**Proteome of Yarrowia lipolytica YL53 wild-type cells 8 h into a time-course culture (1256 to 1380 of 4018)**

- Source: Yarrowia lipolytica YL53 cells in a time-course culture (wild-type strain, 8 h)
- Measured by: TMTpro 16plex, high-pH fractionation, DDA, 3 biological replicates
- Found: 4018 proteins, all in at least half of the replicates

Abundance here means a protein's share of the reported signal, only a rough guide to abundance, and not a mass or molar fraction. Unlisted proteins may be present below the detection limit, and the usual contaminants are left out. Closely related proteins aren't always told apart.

1256. Note:Similar to GRP2 Putative NADPH-dependent methylglyoxal reductase GRP2 (Candida albicans (strain SC5314 / ATCC MYA-2876)) (YALI_CBS10739_E015010.1) — 0.021%
1257. Note:Similar to ARB_05253 Probable extracellular glycosidase ARB_05253 (Arthroderma benhamiae (strain ATCC MYA-4681 / CBS 112371)) (YALI_CBS10739_E010180.1) — 0.021%
1258. Note:Similar to adrm1-1 Proteasomal ubiquitin receptor ADRM1 homolog (Dictyostelium discoideum) (YALI_CBS10739_C006220.1) — 0.021%
1259. Note:Similar to COQ5 2-methoxy-6-polyprenyl-1,4-benzoquinol methylase, mitochondrial (Saccharomyces cerevisiae (strain ATCC 204508 / S288c)) (COQ5) — 0.021%
1260. Note:Similar to Vps35 Vacuolar protein sorting-associated protein 35 (Mus musculus) (YALI_CBS10739_E007130.1) — 0.021%
1261. Note:Similar to srbA Transcription regulator srbA precursor (Aspergillus fumigatus (strain ATCC MYA-4609 / CBS 101355 / FGSC A1100 / Af293)) (YALI_CBS10739_D006210.1) — 0.021%
1262. Note:Protein of unknown function (YALI_CBS10739_F008210.1) — 0.021%
1263. Note:Similar to MCM4 DNA replication licensing factor MCM4 (Saccharomyces cerevisiae (strain ATCC 204508 / S288c)) (YALI_CBS10739_F002100.1) — 0.021%
1264. Note:Similar to ARB_01379 ABC transporter G family member ARB_01379 (Arthroderma benhamiae (strain ATCC MYA-4681 / CBS 112371)) (YALI_CBS10739_B006200.1) — 0.021%
1265. Note:Similar to yfcG Disulfide-bond oxidoreductase YfcG (Escherichia coli (strain K12)) (YALI_CBS10739_A002090.1) — 0.021%
1266. Note:Similar to MDM35 Mitochondrial distribution and morphology protein 35 (Saccharomyces cerevisiae (strain ATCC 204508 / S288c)) (YALI_CBS10739_E017630.1) — 0.021%
1267. Note:Protein of unknown function (CWP1) — 0.021%
1268. Note:Similar to mcm3 DNA replication licensing factor mcm3 (Schizosaccharomyces pombe (strain 972 / ATCC 24843)) (YALI_CBS10739_E013830.1) — 0.021%
1269. Note:Similar to NIC96 Nucleoporin NIC96 (Saccharomyces cerevisiae (strain ATCC 204508 / S288c)) (YALI_CBS10739_B005550.1) — 0.021%
1270. Note:Protein of unknown function (YALI_CBS10739_D004400.1) — 0.02%
1271. Note:Similar to PEX14 Peroxisomal membrane protein PEX14 (Pichia angusta) (YALI_CBS10739_E003930.1) — 0.02%
1272. Note:Similar to VPS13 Intermembrane lipid transfer protein VPS13 (Chaetomium thermophilum (strain DSM 1495 / CBS 144.50 / IMI 039719)) (YALI_CBS10739_F002980.2) — 0.02%
1273. Note:Similar to abcC ABC multidrug transporter C (Aspergillus fumigatus (strain ATCC MYA-4609 / CBS 101355 / FGSC A1100 / Af293)) (YALI_CBS10739_B000990.1) — 0.02%
1274. Note:Similar to ATP11 Protein ATP11, mitochondrial (Saccharomyces cerevisiae (strain ATCC 204508 / S288c)) (YALI_CBS10739_C009610.1) — 0.02%
1275. Note:Protein of unknown function (YALI_CBS10739_F000960.1) — 0.02%
1276. Note:Similar to DPM1 Dolichol-phosphate mannosyltransferase subunit 1 (Homo sapiens) (YALI_CBS10739_D002490.1) — 0.02%
1277. Note:Similar to YPT7 Ypt/Rab-type GTPase ypt7 (Pyricularia oryzae (strain 70-15 / ATCC MYA-4617 / FGSC 8958)) (YALI_CBS10739_F007750.1) — 0.02%
1278. Note:Similar to RDI1 Rho GDP-dissociation inhibitor (Saccharomyces cerevisiae (strain ATCC 204508 / S288c)) (YALI_CBS10739_A002260.1) — 0.02%
1279. Note:Similar to RUD3 GRIP domain-containing protein RUD3 (Saccharomyces cerevisiae (strain ATCC 204508 / S288c)) (YALI_CBS10739_C010180.1) — 0.02%
1280. Note:Similar to RPB11 DNA-directed RNA polymerase II subunit RPB11 (Saccharomyces cerevisiae (strain ATCC 204508 / S288c)) (YALI_CBS10739_D010800.1) — 0.02%
1281. Note:Similar to SPCC16C4.16c Uncharacterized protein C16C4.16c (Schizosaccharomyces pombe (strain 972 / ATCC 24843)) (YALI_CBS10739_A006230.1) — 0.02%
1282. Note:Similar to RML2 Large ribosomal subunit protein uL2m (Saccharomyces cerevisiae (strain ATCC 204508 / S288c)) (YALI_CBS10739_D005210.1) — 0.02%
1283. Note:Protein of unknown function (YALI_CBS10739_B004410.1) — 0.02%
1284. Note:Similar to gto2 Glutathione S-transferase omega-like 2 (Schizosaccharomyces pombe (strain 972 / ATCC 24843)) (YALI_CBS10739_B000960.1) — 0.02%
1285. Note:Protein of unknown function (YALI_CBS10739_D004570.1) — 0.02%
1286. Note:Similar to PWP1 Periodic tryptophan protein 1 (Saccharomyces cerevisiae (strain ATCC 204508 / S288c)) (YALI_CBS10739_E000580.1) — 0.02%
1287. Note:Similar to GYP5 GTPase-activating protein GYP5 (Eremothecium gossypii (strain ATCC 10895 / CBS 109.51 / FGSC 9923 / NRRL Y-1056)) (YALI_CBS10739_F007550.1) — 0.02%
1288. Note:Similar to STE23 A-factor-processing enzyme (Saccharomyces cerevisiae (strain ATCC 204508 / S288c)) (YALI_CBS10739_E015080.1) — 0.02%
1289. Note:Similar to RPL22A Large ribosomal subunit protein eL22A (Saccharomyces cerevisiae (strain ATCC 204508 / S288c)) (YALI_CBS10739_F008760.1) — 0.02%
1290. Note:Similar to RPB8 DNA-directed RNA polymerases I, II, and III subunit RPABC3 (Saccharomyces cerevisiae (strain ATCC 204508 / S288c)) (YALI_CBS10739_F004040.1) — 0.02%
1291. Note:Similar to PSD1 Phosphatidylserine decarboxylase proenzyme 1, mitochondrial (Candida albicans (strain SC5314 / ATCC MYA-2876)) (PSD1) — 0.02%
1292. Note:Similar to SPCC1672.01 Probable histidinol-phosphatase (Schizosaccharomyces pombe (strain 972 / ATCC 24843)) (YALI_CBS10739_E002270.1) — 0.02%
1293. Note:Similar to nudC Nuclear movement protein nudC (Emericella nidulans (strain FGSC A4 / ATCC 38163 / CBS 112.46 / NRRL 194 / M139)) (YALI_CBS10739_B003640.1) — 0.02%
1294. Note:Similar to STE20 Serine/threonine-protein kinase STE20 (Yarrowia lipolytica (strain CLIB 122 / E 150)) (YALI_CBS10739_F000220.1) — 0.02%
1295. Note:Similar to rsc7 Chromatin structure-remodeling complex subunit rsc7 (Schizosaccharomyces pombe (strain 972 / ATCC 24843)) (YALI_CBS10739_B002230.1) — 0.02%
1296. Note:Similar to MP3 Probable steroid-binding protein 3 (Arabidopsis thaliana) (YALI_CBS10739_E009920.1) — 0.02%
1297. Note:Similar to sge1 Global transcription regulator sge1 (Verticillium dahliae (strain VdLs.17 / ATCC MYA-4575 / FGSC 10137)) (YALI_CBS10739_C010000.1) — 0.02%
1298. Note:Protein of unknown function (YALI_CBS10739_E001870.1) — 0.02%
1299. Note:Similar to TAM41 Phosphatidate cytidylyltransferase, mitochondrial (Saccharomyces cerevisiae (strain ATCC 204508 / S288c)) (YALI_CBS10739_B002220.1) — 0.02%
1300. Note:Similar to RHO3 GTP-binding protein RHO3 (Eremothecium gossypii (strain ATCC 10895 / CBS 109.51 / FGSC 9923 / NRRL Y-1056)) (YALI_CBS10739_F007200.1) — 0.02%
1301. Note:Similar to B0495.5 Uncharacterized protein B0495.5 (Caenorhabditis elegans) (YALI_CBS10739_B006100.1) — 0.02%
1302. Note:Similar to tpr1 Tetratricopeptide repeat protein 1 (Schizosaccharomyces pombe (strain 972 / ATCC 24843)) (YALI_CBS10739_A004750.1) — 0.02%
1303. Note:Protein of unknown function (YALI_CBS10739_E011290.1) — 0.02%
1304. Note:Similar to MP65 Cell surface mannoprotein MP65 (Candida albicans (strain SC5314 / ATCC MYA-2876)) (YALI_CBS10739_D008450.1) — 0.02%
1305. Note:Similar to OYE2 NADPH dehydrogenase 2 (Saccharomyces cerevisiae (strain ATCC 204508 / S288c)) (YALI_CBS10739_D000510.1) — 0.02%
1306. Note:Similar to YMR178W Uncharacterized protein YMR178W (Saccharomyces cerevisiae (strain ATCC 204508 / S288c)) (YALI_CBS10739_B001560.1) — 0.02%
1307. Note:Protein of unknown function (YALI_CBS10739_B004710.1) — 0.02%
1308. Note:Similar to pdxT Pyridoxal 5'-phosphate synthase subunit PdxT (Pyrococcus furiosus (strain ATCC 43587 / DSM 3638 / JCM 8422 / Vc1)) (YALI_CBS10739_E008440.1) — 0.02%
1309. Note:Similar to DCK1 DOCK-like protein 1 (Saccharomyces cerevisiae (strain ATCC 204508 / S288c)) (YALI_CBS10739_C011750.1) — 0.02%
1310. Note:Similar to ncs1 Calcium-binding protein NCS-1 (Schizosaccharomyces pombe (strain 972 / ATCC 24843)) (YALI_CBS10739_E006240.1) — 0.02%
1311. Note:Similar to THI4 Thiamine thiazole synthase (Yarrowia lipolytica (strain CLIB 122 / E 150)) (THI4) — 0.02%
1312. Note:Similar to SSO1 Protein SSO1 (Saccharomyces cerevisiae (strain ATCC 204508 / S288c)) (YALI_CBS10739_C006820.1) — 0.02%
1313. Note:Similar to HGH1 Protein HGH1 (Saccharomyces cerevisiae (strain ATCC 204508 / S288c)) (YALI_CBS10739_F003170.1) — 0.02%
1314. Note:Similar to YIL108W Putative zinc metalloproteinase YIL108W (Saccharomyces cerevisiae (strain ATCC 204508 / S288c)) (YALI_CBS10739_E017150.1) — 0.02%
1315. Note:Similar to GLO1 Glyoxalase I (Saccharomyces cerevisiae (strain ATCC 204508 / S288c)) (YALI_CBS10739_E009910.1) — 0.02%
1316. Note:Similar to PSE1 Importin subunit beta-3 (Saccharomyces cerevisiae (strain ATCC 204508 / S288c)) (YALI_CBS10739_F006150.1) — 0.02%
1317. Note:Similar to opsB Probable aspartic-type endopeptidase opsB (Aspergillus oryzae (strain ATCC 42149 / RIB 40)) (YALI_CBS10739_E009150.1) — 0.02%
1318. Note:Similar to PUF6 Pumilio homology domain family member 6 (Saccharomyces cerevisiae (strain ATCC 204508 / S288c)) (YALI_CBS10739_F007240.1) — 0.02%
1319. Note:Similar to BRE1 E3 ubiquitin-protein ligase BRE1 (Yarrowia lipolytica (strain CLIB 122 / E 150)) (BRE1) — 0.02%
1320. Note:Similar to STE24 CAAX prenyl protease 1 (Saccharomyces cerevisiae (strain ATCC 204508 / S288c)) (YALI_CBS10739_F004650.1) — 0.02%
1321. Note:Similar to BOL1 BolA-like protein 1 (Saccharomyces cerevisiae (strain ATCC 204508 / S288c)) (YALI_CBS10739_E000330.1) — 0.019%
1322. Note:Similar to RSC58 Chromatin structure-remodeling complex protein RSC58 (Saccharomyces cerevisiae (strain ATCC 204508 / S288c)) (YALI_CBS10739_D011010.1) — 0.019%
1323. Note:Similar to SOD Superoxide dismutase (YALI_CBS10739_B003600.1) — 0.019%
1324. Note:Similar to ETT1 Enhancer of translation termination 1 (Yarrowia lipolytica (strain CLIB 122 / E 150)) (YALI_CBS10739_D009020.1) — 0.019%
1325. Note:Similar to PST3 NAD(P)H quinone oxidoreductase PST3 (Candida albicans (strain SC5314 / ATCC MYA-2876)) (YALI_CBS10739_E005940.1) — 0.019%
1326. Note:Similar to HAM1 Inosine triphosphate pyrophosphatase (Yarrowia lipolytica (strain CLIB 122 / E 150)) (HAM1) — 0.019%
1327. Note:Similar to sec8 Probable exocyst complex component sec8 (Neurospora crassa (strain ATCC 24698 / 74-OR23-1A / CBS 708.71 / DSM 1257 / FGSC 987)) (YALI_CBS10739_F009460.1) — 0.019%
1328. Note:Similar to MRPL6 Large ribosomal subunit protein uL6m (Saccharomyces cerevisiae (strain ATCC 204508 / S288c)) (YALI_CBS10739_F004310.1) — 0.019%
1329. Note:Similar to ENP2 Ribosome biogenesis protein ENP2 (Saccharomyces cerevisiae (strain ATCC 204508 / S288c)) (YALI_CBS10739_A006810.1) — 0.019%
1330. Note:Similar to MNS1 Mannosyl-oligosaccharide 1,2-alpha-mannosidase (Candida albicans) (YALI_CBS10739_D007060.1) — 0.019%
1331. Note:Similar to cwh43 Protein cwh43 (Schizosaccharomyces pombe (strain 972 / ATCC 24843)) (YALI_CBS10739_F009340.1) — 0.019%
1332. Note:Similar to SEC12 Guanine nucleotide-exchange factor SEC12 (Saccharomyces cerevisiae (strain ATCC 204508 / S288c)) (YALI_CBS10739_A002690.1) — 0.019%
1333. Note:Protein of unknown function (YALI_CBS10739_D006610.1) — 0.019%
1334. Note:Protein of unknown function (YALI_CBS10739_B001810.1) — 0.019%
1335. Note:Similar to mpp10 U3 small nucleolar ribonucleoprotein protein mpp10 (Schizosaccharomyces pombe (strain 972 / ATCC 24843)) (YALI_CBS10739_C006500.1) — 0.019%
1336. Note:Similar to dlc-1 Dynein light chain 1, cytoplasmic (Caenorhabditis elegans) (YALI_CBS10739_D003140.1) — 0.019%
1337. Note:Similar to PDR16 Phosphatidylinositol transfer protein PDR16 (Saccharomyces cerevisiae (strain ATCC 204508 / S288c)) (YALI_CBS10739_A002610.1) — 0.019%
1338. Note:Similar to CNS1 Hsp70/Hsp90 co-chaperone CNS1 (Saccharomyces cerevisiae (strain ATCC 204508 / S288c)) (YALI_CBS10739_F004360.1) — 0.019%
1339. Note:Similar to mpaH Type I acyl-CoA thioesterase mpaH (Penicillium roqueforti (strain FM164)) (YALI_CBS10739_E002650.1) — 0.019%
1340. Note:Protein of unknown function (YALI_CBS10739_C010720.1) — 0.019%
1341. Note:Protein of unknown function (YALI_CBS10739_B004470.1) — 0.019%
1342. Note:Similar to CRC1 Mitochondrial carnitine carrier (Saccharomyces cerevisiae (strain ATCC 204508 / S288c)) (YALI_CBS10739_C000960.1) — 0.019%
1343. Note:Similar to KRE33 RNA cytidine acetyltransferase (Saccharomyces cerevisiae (strain ATCC 204508 / S288c)) (NAT10) — 0.019%
1344. Note:Similar to sds22 Protein phosphatase 1 regulatory subunit SDS22 (Schizosaccharomyces pombe (strain 972 / ATCC 24843)) (YALI_CBS10739_C008270.1) — 0.019%
1345. Note:Similar to alp14 Spindle pole body component alp14 (Schizosaccharomyces pombe (strain 972 / ATCC 24843)) (YALI_CBS10739_E011550.1) — 0.019%
1346. YALI_CBS10739_E007830.1 — 0.019%
1347. Note:Similar to TOM40 Mitochondrial import receptor subunit TOM40 (Saccharomyces cerevisiae (strain ATCC 204508 / S288c)) (YALI_CBS10739_E017470.1) — 0.019%
1348. Note:Similar to GUD1 Probable guanine deaminase (Saccharomyces cerevisiae (strain ATCC 204508 / S288c)) (YALI_CBS10739_E010500.1) — 0.019%
1349. Note:Similar to yfhM AB hydrolase superfamily protein YfhM (Bacillus subtilis (strain 168)) (YALI_CBS10739_E008160.1) — 0.019%
1350. Note:Similar to SPBC902.04 Uncharacterized RNA-binding protein C902.04 (Schizosaccharomyces pombe (strain 972 / ATCC 24843)) (YALI_CBS10739_C010870.1) — 0.019%
1351. Note:Similar to SER2 Phosphoserine phosphatase (Saccharomyces cerevisiae (strain ATCC 204508 / S288c)) (YALI_CBS10739_C010860.1) — 0.019%
1352. Note:Similar to PRP43 Pre-mRNA-splicing factor ATP-dependent RNA helicase PRP43 (Saccharomyces cerevisiae (strain ATCC 204508 / S288c)) (YALI_CBS10739_C008870.1) — 0.019%
1353. Note:Protein of unknown function (YALI_CBS10739_C006870.1) — 0.019%
1354. Note:Similar to ETNK1 Ethanolamine kinase 1 (Homo sapiens) (YALI_CBS10739_C006280.1) — 0.019%
1355. Note:Protein of unknown function (YALI_CBS10739_C000920.1) — 0.019%
1356. Note:Similar to lsb5 Protein lsb5 (Schizosaccharomyces pombe (strain 972 / ATCC 24843)) (YALI_CBS10739_C002130.1) — 0.019%
1357. Note:Similar to PUS7 Multisubstrate pseudouridine synthase 7 (Saccharomyces cerevisiae (strain ATCC 204508 / S288c)) (YALI_CBS10739_D000680.1) — 0.019%
1358. Note:Similar to IMO32 Probable alcohol acetyltransferase (Saccharomyces cerevisiae (strain ATCC 204508 / S288c)) (YALI_CBS10739_D003430.1) — 0.019%
1359. Note:Similar to TRA1 Transcription-associated protein 1 (Saccharomyces cerevisiae (strain ATCC 204508 / S288c)) (YALI_CBS10739_C000860.1) — 0.019%
1360. Note:Similar to FIL1 Guanine nucleotide-binding protein alpha-3 subunit (Ustilago hordei) (YALI_CBS10739_A002930.1) — 0.019%
1361. Note:Similar to myo2 Myosin type-2 heavy chain 1 (Schizosaccharomyces pombe (strain 972 / ATCC 24843)) (YALI_CBS10739_F005650.1) — 0.019%
1362. Note:Similar to SAP190 SIT4-associating protein SAP190 (Saccharomyces cerevisiae (strain ATCC 204508 / S288c)) (YALI_CBS10739_F005030.1) — 0.019%
1363. Note:Similar to ERV25 Endoplasmic reticulum vesicle protein 25 (Yarrowia lipolytica (strain CLIB 122 / E 150)) (ERV25) — 0.019%
1364. Note:Similar to SPAC4A8.02c UPF0047 protein C4A8.02c (Schizosaccharomyces pombe (strain 972 / ATCC 24843)) (YALI_CBS10739_F002920.1) — 0.018%
1365. Note:Similar to TRM10 tRNA (guanine(9)-N1)-methyltransferase (Yarrowia lipolytica (strain CLIB 122 / E 150)) (YALI_CBS10739_F005400.1) — 0.018%
1366. Note:Similar to CTF1-ALPHA Cutinase transcription factor 1 alpha (Fusarium vanettenii) (POR1) — 0.018%
1367. Note:Protein of unknown function (nuvm) — 0.018%
1368. Note:Similar to NCE102 Non-classical export protein 102 (Candida albicans (strain SC5314 / ATCC MYA-2876)) (YALI_CBS10739_B002130.1) — 0.018%
1369. Note:Similar to MEX67 mRNA export factor MEX67 (Candida albicans (strain SC5314 / ATCC MYA-2876)) (YALI_CBS10739_A005520.1) — 0.018%
1370. Note:Protein of unknown function (YALI_CBS10739_C003050.1) — 0.018%
1371. Note:Similar to FCR3 Fluconazole resistance protein 3 (Candida albicans) (YALI_CBS10739_D004010.1) — 0.018%
1372. Note:Similar to srk1 Serine/threonine-protein kinase srk1 (Schizosaccharomyces pombe (strain 972 / ATCC 24843)) (YALI_CBS10739_E005710.1) — 0.018%
1373. Note:Similar to HMG-box protein STE11 (Pneumocystis carinii) (YALI_CBS10739_D009240.1) — 0.018%
1374. Note:Protein of unknown function (YALI_CBS10739_C001620.1) — 0.018%
1375. Note:Similar to ESF2 Pre-rRNA-processing protein ESF2 (Yarrowia lipolytica (strain CLIB 122 / E 150)) (ESF2) — 0.018%
1376. Note:Protein of unknown function (YALI_CBS10739_F003820.1) — 0.018%
1377. Note:Similar to TPA1 Prolyl 3,4-dihydroxylase TPA1 (Saccharomyces cerevisiae (strain ATCC 204508 / S288c)) (YALI_CBS10739_C011180.1) — 0.018%
1378. Note:Similar to PHO8 Repressible alkaline phosphatase (Saccharomyces cerevisiae (strain ATCC 204508 / S288c)) (YALI_CBS10739_F006980.1) — 0.018%
1379. Note:Similar to lcb1 Serine palmitoyltransferase 1 (Schizosaccharomyces pombe (strain 972 / ATCC 24843)) (YALI_CBS10739_C001260.1) — 0.018%
1380. Note:Similar to NMA111 Pro-apoptotic serine protease NMA111 (Yarrowia lipolytica (strain CLIB 122 / E 150)) (YALI_CBS10739_E017660.1) — 0.018%